**RAB10, Ras-related protein Rab-10 in Equus caballus**

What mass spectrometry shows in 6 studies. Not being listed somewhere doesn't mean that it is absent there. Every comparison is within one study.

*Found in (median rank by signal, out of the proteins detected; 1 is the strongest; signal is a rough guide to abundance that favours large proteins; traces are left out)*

endometrium [rank 440 of 2000 (1 study)]
right ventricle [rank 1000 of 4600 (1 study)]
superficial digital flexor tendon [rank 1200 of 4600 (1 study)]
common digital extensor tendon [rank 1200 of 3800 (1 study)]
deep digital flexor tendon [rank 1200 of 3900 (1 study)]
left ventricle [rank 1200 of 3600 (2 studies, 980 to 1400)]
right atrium [rank 1400 of 3900 (2 studies, 1000 to 1700)]
left atrium [rank 1400 of 3800 (2 studies, 1000 to 1700)]
myofibroblasts [rank 1400 of 3200 (1 study)]
articular cartilage [rank 1800 of 3000 (1 study)]